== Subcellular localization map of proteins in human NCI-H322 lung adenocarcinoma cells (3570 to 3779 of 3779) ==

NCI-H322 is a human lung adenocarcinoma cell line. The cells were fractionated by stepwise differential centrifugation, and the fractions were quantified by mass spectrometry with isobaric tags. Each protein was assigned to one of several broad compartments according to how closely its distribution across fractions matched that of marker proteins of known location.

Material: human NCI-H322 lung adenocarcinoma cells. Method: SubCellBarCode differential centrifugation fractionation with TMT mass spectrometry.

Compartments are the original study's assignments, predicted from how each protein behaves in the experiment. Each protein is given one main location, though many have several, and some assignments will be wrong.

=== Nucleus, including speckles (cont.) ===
gene	description
WDR12	Ribosome biogenesis protein WDR12
WDR33	pre-mRNA 3' end processing protein WDR33
WDR89	WD repeat-containing protein 89
WIZ	Protein Wiz
WTAP	Pre-mRNA-splicing regulator WTAP
XAB2	Pre-mRNA-splicing factor SYF1
YEATS2	YEATS domain-containing protein 2
YLPM1	YLP motif-containing protein 1
YTHDC1	YTH domain-containing protein 1
ZBED4	Zinc finger BED domain-containing protein 4
ZBTB1	Zinc finger and BTB domain-containing protein 1
ZBTB2	Zinc finger and BTB domain-containing protein 2
ZBTB33	Transcriptional regulator Kaiso
ZBTB44	Zinc finger and BTB domain-containing protein 44
ZC3H13	Zinc finger CCCH domain-containing protein 13
ZC3H18	Zinc finger CCCH domain-containing protein 18
ZFHX3	Zinc finger homeobox protein 3
ZMYM3	Zinc finger MYM-type protein 3
ZMYM4	Zinc finger MYM-type protein 4
ZMYND8	MYND-type zinc finger-containing chromatin reader ZMYND8
ZNF106	Zinc finger protein 106
ZNF148	Zinc finger protein 148
ZNF263	Zinc finger protein 263
ZNF280D	Zinc finger protein 280D
ZNF292	Zinc finger protein 292
ZNF518A	Zinc finger protein 518A
ZNF532	Zinc finger protein 532
ZNF557	Zinc finger protein 557
ZNF638	Zinc finger protein 638
ZNF639	Zinc finger protein 639
ZNF644	Zinc finger protein 644
ZNHIT1	Zinc finger HIT domain-containing protein 1

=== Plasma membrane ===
gene	description	note
ABCC1	Multidrug resistance-associated protein 1	
ABCC5	ATP-binding cassette sub-family C member 5	
ADAM10	Disintegrin and metalloproteinase domain-containing protein 10	
ADCY3	Adenylate cyclase type 3	
ADCY6	Adenylate cyclase type 6	
ADCY9	Adenylate cyclase type 9	
ALCAM	CD166 antigen	
AP2A2	AP-2 complex subunit alpha-2	
ARL15	ADP-ribosylation factor-like protein 15	
ARVCF	Splicing regulator ARVCF	
ATP1A1	Sodium/potassium-transporting ATPase subunit alpha-1	
ATP1A2	Sodium/potassium-transporting ATPase subunit alpha-2	
ATP1B1	Sodium/potassium-transporting ATPase subunit beta-1	
ATP1B3	Sodium/potassium-transporting ATPase subunit beta-3	
ATP2B1	Plasma membrane calcium-transporting ATPase 1	
ATP2B4	Plasma membrane calcium-transporting ATPase 4	
BCL2L12	Bcl-2-like protein 12	
BMP2K	BMP-2-inducible protein kinase	annotated in UniProt as nucleus
BSG	Basigin	
BTN2A1	Butyrophilin subfamily 2 member A1	
C1orf159	Uncharacterized protein C1orf159	
C1orf21	Uncharacterized protein C1orf21	
CAPN5	Calpain-5	
CASK	Peripheral plasma membrane protein CASK	
CCNY	Cyclin-Y	
CCNYL1	Cyclin-Y-like protein 1	
CD276	CD276 antigen	
CD46	Membrane cofactor protein	annotated in UniProt as cytoplasmic vesicle and secretory vesicle
CD47	Leukocyte surface antigen CD47	
CD58	Lymphocyte function-associated antigen 3	
CD99	CD99 antigen	
CD99L2	CD99 antigen-like protein 2	
CDH1	Cadherin-1	
CEP89	Centrosomal protein of 89 kDa	annotated in UniProt as cytoplasm and cytosol
CMTM4	CKLF-like MARVEL transmembrane domain-containing protein 4	
CNNM2	Metal transporter CNNM2	
CNNM3	Metal transporter CNNM3	
CNNM4	Metal transporter CNNM4	
CTNNA1	Catenin alpha-1	
CTNNA2	Catenin alpha-2	
CTNNB1	Catenin beta-1	
CTNND1	Catenin delta-1	
CXADR	Coxsackievirus and adenovirus receptor	
DAAM1	Disheveled-associated activator of morphogenesis 1	annotated in UniProt as cytoplasm and cytoskeleton
DCAKD	Dephospho-CoA kinase domain-containing protein	
DCBLD1	Discoidin, CUB and LCCL domain-containing protein 1	
DCBLD2	Discoidin, CUB and LCCL domain-containing protein 2	
DSG2	Desmoglein-2	
DTNA	Dystrobrevin alpha	
DTNB	Dystrobrevin beta	
EEPD1	Endonuclease/exonuclease/phosphatase family domain-containing protein 1	
EFNB2	Ephrin-B2	
EFR3A	Protein EFR3 homolog A	
EGFR	Epidermal growth factor receptor	
EMB	Embigin	
ENPP1	Ectonucleotide pyrophosphatase/phosphodiesterase family member 1	
EPB41L5	Band 4.1-like protein 5	
EPHA2	Ephrin type-A receptor 2	
EPHB2	Ephrin type-B receptor 2	
ERBB2	Receptor tyrosine-protein kinase erbB-2	
F11R	Junctional adhesion molecule A	
FARP1	FERM, ARHGEF and pleckstrin domain-containing protein 1	
FARP2	FERM, ARHGEF and pleckstrin domain-containing protein 2	
FLVCR1	Choline/ethanolamine transporter FLVCR1	
FMNL2	Formin-like protein 2	annotated in UniProt as cytoplasm
FRS2	Fibroblast growth factor receptor substrate 2	annotated in UniProt as endomembrane system
FZD6	Frizzled-6	
GJC1	Gap junction gamma-1 protein	
GNA11	Guanine nucleotide-binding protein subunit alpha-11	
GNA13	Guanine nucleotide-binding protein subunit alpha-13	
GNAI1	Guanine nucleotide-binding protein G(i) subunit alpha-1	
GNAI2	Guanine nucleotide-binding protein G(i) subunit alpha-2	
GNAI3	Guanine nucleotide-binding protein G(i) subunit alpha-3	
GNAQ	Guanine nucleotide-binding protein G(q) subunit alpha	
GNAS	Guanine nucleotide-binding protein G(s) subunit alpha isoforms short	
GNB1	Guanine nucleotide-binding protein G(I)/G(S)/G(T) subunit beta-1	
GNB2	Guanine nucleotide-binding protein G(I)/G(S)/G(T) subunit beta-2	
GNG12	Guanine nucleotide-binding protein G(I)/G(S)/G(O) subunit gamma-12	
GNG4	Guanine nucleotide-binding protein G(I)/G(S)/G(O) subunit gamma-4	
GOLGA7	Golgin subfamily A member 7	annotated in UniProt as Golgi
HRAS	GTPase HRas	
IGF1R	Insulin-like growth factor 1 receptor	
IL18R1	Interleukin-18 receptor 1	
INPP5A	Inositol polyphosphate-5-phosphatase A	
INSR	Insulin receptor	
ITGA2	Integrin alpha-2	
ITGA6	Integrin alpha-6	
ITGB1	Integrin beta-1	
JAK1	Tyrosine-protein kinase JAK1	annotated in UniProt as endomembrane system
JUP	Junction plakoglobin	
KIDINS220	Kinase D-interacting substrate of 220 kDa	
KITLG	Kit ligand	
KRT18	Keratin, type I cytoskeletal 18	annotated in UniProt as nucleus and cytoplasm
LBR	Delta(14)-sterol reductase LBR	annotated in UniProt as nucleus and endoplasmic reticulum
LRP6	Low-density lipoprotein receptor-related protein 6	
LRRC8A	Volume-regulated anion channel subunit LRRC8A	
LRRC8B	Volume-regulated anion channel subunit LRRC8B	
LRRC8C	Volume-regulated anion channel subunit LRRC8C	
LRRC8E	Volume-regulated anion channel subunit LRRC8E	
LYN	Tyrosine-protein kinase Lyn	
MDFIC	MyoD family inhibitor domain-containing protein	
MFAP3	Microfibril-associated glycoprotein 3	
MFSD10	Major facilitator superfamily domain-containing protein 10	
MMP15	Matrix metalloproteinase-15	
MOSPD1	Motile sperm domain-containing protein 1	annotated in UniProt as endoplasmic reticulum and Golgi
MPRIP	Myosin phosphatase Rho-interacting protein	annotated in UniProt as cytoplasm and cytoskeleton
MPZL1	Myelin protein zero-like protein 1	
MYO1B	Unconventional myosin-Ib	
MYO1C	Unconventional myosin-Ic	annotated in UniProt as cytoplasm and nucleus
MYO1D	Unconventional myosin-Id	annotated in UniProt as cytoplasm and perikaryon
NCAM1	Neural cell adhesion molecule 1	
NCAM2	Neural cell adhesion molecule 2	
NDC1	Nucleoporin NDC1	annotated in UniProt as nucleus and nuclear pore complex
NEU3	Sialidase-3	
NOTCH2	Neurogenic locus notch homolog protein 2	
NPTN	Neuroplastin	
OCLN	Occludin	
ORAI1	Calcium release-activated calcium channel protein 1	
ORAI2	Protein orai-2	
PAG1	Phosphoprotein associated with glycosphingolipid-enriched microdomains 1	
PALM	Paralemmin-1	
PANX1	Pannexin-1	
PDE8A	High affinity cAMP-specific and IBMX-insensitive 3',5'-cyclic phosphodiesterase 8A	
PI4KA	Phosphatidylinositol 4-kinase alpha	
PLCD3	1-phosphatidylinositol 4,5-bisphosphate phosphodiesterase delta-3	
PLSCR1	Phospholipid scramblase 1	
PLXNA2	Plexin-A2	
PTK7	Inactive tyrosine-protein kinase 7	
PVR	Poliovirus receptor	
RAP2A	Ras-related protein Rap-2a	annotated in UniProt as midbody and cell projection
RAP2C	Ras-related protein Rap-2c	annotated in UniProt as cytoplasm and recycling endosome membrane
RELL1	RELT-like protein 1	
RFTN1	Raftlin	
RHBDF2	Inactive rhomboid protein 2	
RHOBTB3	Rho-related BTB domain-containing protein 3	annotated in UniProt as Golgi
SDC1	Syndecan-1	
SEMA4D	Semaphorin-4D	
SH3BP4	SH3 domain-binding protein 4	
SLC12A2	Solute carrier family 12 member 2	
SLC12A7	Solute carrier family 12 member 7	
SLC16A1	Monocarboxylate transporter 1	
SLC16A3	Monocarboxylate transporter 4	
SLC19A1	Reduced folate transporter	
SLC1A4	Neutral amino acid transporter A	
SLC1A5	Neutral amino acid transporter B(0)	
SLC26A2	Sulfate transporter	
SLC29A1	Equilibrative nucleoside transporter 1	
SLC29A2	Equilibrative nucleoside transporter 2	
SLC2A1	Solute carrier family 2, facilitated glucose transporter member 1	
SLC39A10	Zinc transporter ZIP10	
SLC39A6	Zinc transporter ZIP6	
SLC3A2	Amino acid transporter heavy chain SLC3A2	
SLC44A1	Choline transporter-like protein 1	
SLC4A2	Anion exchange protein 2	
SLC4A7	Sodium bicarbonate cotransporter 3	
SLC5A6	Sodium-dependent multivitamin transporter	
SLC6A9	Sodium- and chloride-dependent glycine transporter 1	
SLC7A11	Cystine/glutamate transporter	
SLC7A5	Large neutral amino acids transporter small subunit 1	
SLC9A1	Sodium/hydrogen exchanger 1	
SLCO4A1	Solute carrier organic anion transporter family member 4A1	
SNAP23	Synaptosomal-associated protein 23	
STX4	Syntaxin-4	
SVIP	Small VCP/p97-interacting protein	
TENM3	Teneurin-3	
TMEM214	Transmembrane protein 214	annotated in UniProt as endoplasmic reticulum
TMEM237	Transmembrane protein 237	
TMEM51	Transmembrane protein 51	
TRIM13	E3 ubiquitin-protein ligase TRIM13	annotated in UniProt as endoplasmic reticulum
TRPM7	Transient receptor potential cation channel subfamily M member 7	
TTC7A	Tetratricopeptide repeat protein 7A	
USP6NL	USP6 N-terminal-like protein	annotated in UniProt as Golgi and cytoplasmic vesicle
VANGL1	Vang-like protein 1	
VRK2	Serine/threonine-protein kinase VRK2	annotated in UniProt as cytoplasm and endoplasmic reticulum
ZBTB39	Zinc finger and BTB domain-containing protein 39	annotated in UniProt as nucleus
ZDHHC18	Palmitoyltransferase ZDHHC18	annotated in UniProt as Golgi
ZDHHC5	Palmitoyltransferase ZDHHC5	
ZIC2	Zinc finger protein ZIC 2	annotated in UniProt as nucleus and cytoplasm